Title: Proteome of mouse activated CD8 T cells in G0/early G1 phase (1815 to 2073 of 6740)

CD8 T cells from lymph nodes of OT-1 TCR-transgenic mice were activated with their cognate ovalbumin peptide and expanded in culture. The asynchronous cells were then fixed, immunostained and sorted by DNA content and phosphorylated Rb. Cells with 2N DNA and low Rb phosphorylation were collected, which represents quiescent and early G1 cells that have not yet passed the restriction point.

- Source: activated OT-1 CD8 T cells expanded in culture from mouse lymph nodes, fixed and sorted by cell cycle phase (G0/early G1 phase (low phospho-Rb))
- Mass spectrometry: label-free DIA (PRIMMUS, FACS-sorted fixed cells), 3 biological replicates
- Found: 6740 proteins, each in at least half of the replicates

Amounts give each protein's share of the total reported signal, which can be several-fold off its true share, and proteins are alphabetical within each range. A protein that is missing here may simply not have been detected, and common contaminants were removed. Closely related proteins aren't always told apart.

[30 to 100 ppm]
gene name,protein
Abcb1b,ATP-dependent translocase ABCB1
Acot9,"Acyl-coenzyme A thioesterase 9, mitochondrial"
Adpgk,ADP-dependent glucokinase
Agap2,"Arf-GAP with GTPase, ANK repeat and PH domain-containing protein 2"
Ahctf1,Protein ELYS
Ak3,"GTP:AMP phosphotransferase AK3, mitochondrial"
Akt2,RAC-beta serine/threonine-protein kinase
Alg5,Dolichyl-phosphate beta-glucosyltransferase
Alg8,"Dolichyl pyrophosphate Glc1Man9GlcNAc2 alpha-1,3-glucosyltransferase"
Ampd2,AMP deaminase 2
Ankfy1,Rabankyrin-5
Ankle2,Ankyrin repeat and LEM domain-containing protein 2
Apeh,Acylamino-acid-releasing enzyme
Aqr,RNA helicase aquarius
Araf,Serine/threonine-protein kinase A-Raf
Arhgap15,Rho GTPase-activating protein 15
Arhgap30,Rho GTPase-activating protein 30
Arl1,ADP-ribosylation factor-like protein 1
Arl6ip1,ADP-ribosylation factor-like protein 6-interacting protein 1
Armc8,Armadillo repeat-containing protein 8
Arpc1a,Actin-related protein 2/3 complex subunit 1A
Asf1a,Histone chaperone ASF1A
Asl,Argininosuccinate lyase
Atp2b1,Plasma membrane calcium-transporting ATPase 1
Atp6v1d,V-type proton ATPase subunit D
Atp6v1h,V-type proton ATPase subunit H
Bcat2,"Branched-chain-amino-acid aminotransferase, mitochondrial"
Blmh,Bleomycin hydrolase
Bloc1s4,Biogenesis of lysosome-related organelles complex 1 subunit 4
Brk1,Protein BRICK1
Bud31,Protein BUD31 homolog
Ccdc86,Coiled-coil domain-containing protein 86
Ccdc88b,Coiled-coil domain-containing protein 88B
Cds2,Phosphatidate cytidylyltransferase 2
Cenpa,Histone H3-like centromeric protein A
Clip1,CAP-Gly domain-containing linker protein 1
Clpx,"ATP-dependent clpX-like chaperone, mitochondrial"
Cnot2,CCR4-NOT transcription complex subunit 2
Cnot3,CCR4-NOT transcription complex subunit 3
Comt,Catechol O-methyltransferase
Cops7a,COP9 signalosome complex subunit 7a
Cops8,COP9 signalosome complex subunit 8
Cox6b1,Cytochrome c oxidase subunit 6B1
Cpsf3,Cleavage and polyadenylation specificity factor subunit 3
Cpsf7,Cleavage and polyadenylation specificity factor subunit 7
Crot,Peroxisomal carnitine O-octanoyltransferase
Csrp1,Cysteine and glycine-rich protein 1
Ctsc,Dipeptidyl peptidase 1
Cul1,Cullin-1
Cul4b,Cullin-4B
Dcaf13,DDB1- and CUL4-associated factor 13
Dctn1,Dynactin subunit 1
Dcun1d5,DCN1-like protein 5
Ddx10,Probable ATP-dependent RNA helicase DDX10
Ddx41,Probable ATP-dependent RNA helicase DDX41
Derl1,Derlin-1
Dhcr24,Delta(24)-sterol reductase
Dhx30,ATP-dependent RNA helicase DHX30
Dock10,Dedicator of cytokinesis protein 10
Dock11,Dedicator of cytokinesis protein 11
Dpp4,Dipeptidyl peptidase 4
Dpp9,Dipeptidyl peptidase 9
Echs1,"Enoyl-CoA hydratase, mitochondrial"
Eif2b1,Translation initiation factor eIF2B subunit alpha
Emc1,ER membrane protein complex subunit 1
Emsy,BRCA2-interacting transcriptional repressor EMSY
Epb41l2,Band 4.1-like protein 2
Eps15l1,Epidermal growth factor receptor substrate 15-like 1
Evi2b,Protein EVI2B
Exoc7,Exocyst complex component 7
Exosc2,Exosome complex component RRP4
Exosc3,Exosome complex component RRP40
Flot1,Flotillin-1
Fmr1,Fragile X messenger ribonucleoprotein 1
Ftsj1,tRNA (cytidine(32)/guanosine(34)-2'-O)-methyltransferase
Gabpa,GA-binding protein alpha chain
Gak,Cyclin-G-associated kinase
Galnt7,N-acetylgalactosaminyltransferase 7
Get4,Golgi to ER traffic protein 4 homolog
Gfm1,"Elongation factor G, mitochondrial"
Gga1,ADP-ribosylation factor-binding protein GGA1
Gigyf2,GRB10-interacting GYF protein 2
Glg1,Golgi apparatus protein 1
Gpkow,G-patch domain and KOW motifs-containing protein
Gzmc,Granzyme C
Hadh,"Hydroxyacyl-coenzyme A dehydrogenase, mitochondrial"
Hdac2,Histone deacetylase 2
Heatr3,HEAT repeat-containing protein 3
Hemgn,Hemogen
Hibadh,"3-hydroxyisobutyrate dehydrogenase, mitochondrial"
Hist2h2aa1,Histone H2A type 2-A
Hmgb3,High mobility group protein B3
Hmgcl,"Hydroxymethylglutaryl-CoA lyase, mitochondrial"
Htatsf1,17S U2 SnRNP complex component HTATSF1
Iars2,"Isoleucine--tRNA ligase, mitochondrial"
Igbp1,Immunoglobulin-binding protein 1
Ikbkb,Inhibitor of nuclear factor kappa-B kinase subunit beta
Ilkap,Integrin-linked kinase-associated serine/threonine phosphatase 2C
Inpp4b,"Type II inositol 3,4-bisphosphate 4-phosphatase"
Irgm1,Immunity-related GTPase family M protein 1
Isg20,Interferon-stimulated gene 20 kDa protein
Iws1,Protein IWS1 homolog
Jak1,Tyrosine-protein kinase JAK1
Jpt1,Jupiter microtubule associated homolog 1
Kdm1a,Lysine-specific histone demethylase 1A
Keap1,Kelch-like ECH-associated protein 1
Kpna4,Importin subunit alpha-3
Lamb1,Laminin subunit beta-1
Lpcat3,Lysophospholipid acyltransferase 5
Lrch4,Leucine-rich repeat and calponin homology domain-containing protein 4
Lrrc40,Leucine-rich repeat-containing protein 40
Lrrfip1,Leucine-rich repeat flightless-interacting protein 1
Lsm14a,Protein LSM14 homolog A
Mak16,Protein MAK16 homolog
Malt1,Mucosa-associated lymphoid tissue lymphoma translocation protein 1 homolog
Map2k2,Dual specificity mitogen-activated protein kinase kinase 2
Map3k3,Mitogen-activated protein kinase kinase kinase 3
Mapk3,Mitogen-activated protein kinase 3
Meaf6,Chromatin modification-related protein MEAF6
Metap1,Methionine aminopeptidase 1
Mndal,Myeloid cell nuclear differentiation antigen-like protein
Mrpl11,Large ribosomal subunit protein uL11m
Mrpl14,Large ribosomal subunit protein uL14m
Mrpl21,Large ribosomal subunit protein bL21m
Mrpl3,Large ribosomal subunit protein uL3m
Mrpl37,Large ribosomal subunit protein mL37
Mrpl46,Large ribosomal subunit protein mL46
Mrpl50,Large ribosomal subunit protein mL50
Mrpl9,Large ribosomal subunit protein bL9m
Msto1,Protein misato homolog 1
Mta1,Metastasis-associated protein MTA1
Mycbp,c-Myc-binding protein
Myo9b,Unconventional myosin-IXb
Naa25,"N-alpha-acetyltransferase 25, NatB auxiliary subunit"
Naa50,N-alpha-acetyltransferase 50
Nae1,NEDD8-activating enzyme E1 regulatory subunit
Ndufa3,NADH dehydrogenase [ubiquinone] 1 alpha subcomplex subunit 3
Ndufb10,NADH dehydrogenase [ubiquinone] 1 beta subcomplex subunit 10
Ndufb8,"NADH dehydrogenase [ubiquinone] 1 beta subcomplex subunit 8, mitochondrial"
Ndufs8,"NADH dehydrogenase [ubiquinone] iron-sulfur protein 8, mitochondrial"
Nemf,Ribosome quality control complex subunit NEMF
Nfatc2,"Nuclear factor of activated T-cells, cytoplasmic 2"
Ngdn,Neuroguidin
Niban1,Protein Niban 1
Nmd3,60S ribosomal export protein NMD3
Nol9,Polynucleotide 5'-hydroxyl-kinase NOL9
Nrm,Nurim
Nt5c3b,7-methylguanosine phosphate-specific 5'-nucleotidase
Nub1,NEDD8 ultimate buster 1
Nubp1,Cytosolic Fe-S cluster assembly factor NUBP1
Nudcd2,NudC domain-containing protein 2
Nudt16l1,Tudor-interacting repair regulator protein
Nup37,Nucleoporin Nup37
Ociad1,OCIA domain-containing protein 1
Osbpl3,Oxysterol-binding protein-related protein 3
Pacs1,Phosphofurin acidic cluster sorting protein 1
Padi2,Protein-arginine deiminase type-2
Paf1,RNA polymerase II-associated factor 1 homolog
Pafah1b2,Platelet-activating factor acetylhydrolase IB subunit alpha2
Pafah1b3,Platelet-activating factor acetylhydrolase IB subunit alpha1
Papola,Poly(A) polymerase alpha
Papss1,Bifunctional 3'-phosphoadenosine 5'-phosphosulfate synthase 1
Parp9,Protein mono-ADP-ribosyltransferase PARP9
Pck2,"Phosphoenolpyruvate carboxykinase [GTP], mitochondrial"
Pdcd6,Programmed cell death protein 6
Pdcl3,Phosducin-like protein 3
Pde12,"2',5'-phosphodiesterase 12"
Peak1,Inactive tyrosine-protein kinase PEAK1
Pelp1,"Proline-, glutamic acid- and leucine-rich protein 1"
Pik3cd,"Phosphatidylinositol 4,5-bisphosphate 3-kinase catalytic subunit delta isoform"
Pik3r1,Phosphatidylinositol 3-kinase regulatory subunit alpha
Pitpnb,Phosphatidylinositol transfer protein beta isoform
Plrg1,Pleiotropic regulator 1
Pmpca,Mitochondrial-processing peptidase subunit alpha
Polr1b,DNA-directed RNA polymerase I subunit RPA2
Ppie,Peptidyl-prolyl cis-trans isomerase E
Ppp1r12a,Protein phosphatase 1 regulatory subunit 12A
Ppp2r5a,Serine/threonine-protein phosphatase 2A 56 kDa regulatory subunit alpha isoform
Prex1,"Phosphatidylinositol 3,4,5-trisphosphate-dependent Rac exchanger 1 protein"
Prkaa1,5'-AMP-activated protein kinase catalytic subunit alpha-1
Prkar2a,cAMP-dependent protein kinase type II-alpha regulatory subunit
Prkcq,Protein kinase C theta type
Psmd10,26S proteasome non-ATPase regulatory subunit 10
Psmf1,Proteasome inhibitor PI31 subunit
Pus7,Pseudouridylate synthase 7 homolog
Pym1,Partner of Y14 and mago
Q6PIU9,Uncharacterized protein FLJ45252 homolog
Q9D937,Uncharacterized protein C11orf98 homolog
Qdpr,Dihydropteridine reductase
Rad50,DNA repair protein RAD50
Rae1,mRNA export factor
Ranbp3,Ran-binding protein 3
Rbm12,RNA-binding protein 12
Rbm7,RNA-binding protein 7
Rbms1,"RNA-binding motif, single-stranded-interacting protein 1"
Rcl1,RNA 3'-terminal phosphate cyclase-like protein
Rer1,Protein RER1
Rexo4,RNA exonuclease 4
Rfc1,Replication factor C subunit 1
Rif1,Telomere-associated protein RIF1
Ripk1,Receptor-interacting serine/threonine-protein kinase 1
Rnaseh2b,Ribonuclease H2 subunit B
Rnf40,E3 ubiquitin-protein ligase BRE1B
Rpp30,Ribonuclease P protein subunit p30
Rprd1b,Regulation of nuclear pre-mRNA domain-containing protein 1B
Rps6ka3,Ribosomal protein S6 kinase alpha-3
Sbno1,Protein strawberry notch homolog 1
Scd2,Stearoyl-CoA desaturase 2
Scp2,Sterol carrier protein 2
Scpep1,Retinoid-inducible serine carboxypeptidase
Sec24a,Protein transport protein Sec24A
Selenoh,Selenoprotein H
Sfxn3,Sideroflexin-3
Sgpl1,Sphingosine-1-phosphate lyase 1
Sgta,Small glutamine-rich tetratricopeptide repeat-containing protein alpha
Slc2a3,"Solute carrier family 2, facilitated glucose transporter member 3"
Slc7a1,High affinity cationic amino acid transporter 1
Slk,STE20-like serine/threonine-protein kinase
Slx9,Ribosome biogenesis protein SLX9 homolog
Smarcb1,SWI/SNF-related matrix-associated actin-dependent regulator of chromatin subfamily B member 1
Smndc1,Survival of motor neuron-related-splicing factor 30
Snf8,Vacuolar-sorting protein SNF8
Snx27,Sorting nexin-27
Stat6,Signal transducer and transcription activator 6
Stim1,Stromal interaction molecule 1
Stk38,Serine/threonine-protein kinase 38
Stxbp2,Syntaxin-binding protein 2
Suclg2,"Succinate--CoA ligase [GDP-forming] subunit beta, mitochondrial"
Supt6h,Transcription elongation factor SPT6
Taok3,Serine/threonine-protein kinase TAO3
Tespa1,Protein TESPA1
Tex10,Testis-expressed protein 10
Thop1,Thimet oligopeptidase
Thumpd3,tRNA (guanine(6)-N(2))-methyltransferase THUMP3
Tnpo2,Transportin-2
Tomm40,Mitochondrial import receptor subunit TOM40 homolog
Trim25,E3 ubiquitin/ISG15 ligase TRIM25
Trir,Telomerase RNA component interacting RNase
Trnt1,"CCA tRNA nucleotidyltransferase 1, mitochondrial"
Tsg101,Tumor susceptibility gene 101 protein
Ttn,Titin
Urod,Uroporphyrinogen decarboxylase
Usp19,Ubiquitin carboxyl-terminal hydrolase 19
Usp4,Ubiquitin carboxyl-terminal hydrolase 4
Utp14a,U3 small nucleolar RNA-associated protein 14 homolog A
Utp25,U3 small nucleolar RNA-associated protein 25 homolog
Vapb,Vesicle-associated membrane protein-associated protein B
Vma21,Vacuolar ATPase assembly integral membrane protein Vma21
Vps26b,Vacuolar protein sorting-associated protein 26B
Vta1,Vacuolar protein sorting-associated protein VTA1 homolog
Washc1,WASH complex subunit 1
Wdr74,WD repeat-containing protein 74
Xpot,Exportin-T
Yme1l1,ATP-dependent zinc metalloprotease YME1L1
Ythdf1,YTH domain-containing family protein 1
Zc3h11a,Zinc finger CCCH domain-containing protein 11A
Zc3h15,Zinc finger CCCH domain-containing protein 15
Zc3hc1,Zinc finger C3HC-type protein 1
Zpr1,Zinc finger protein ZPR1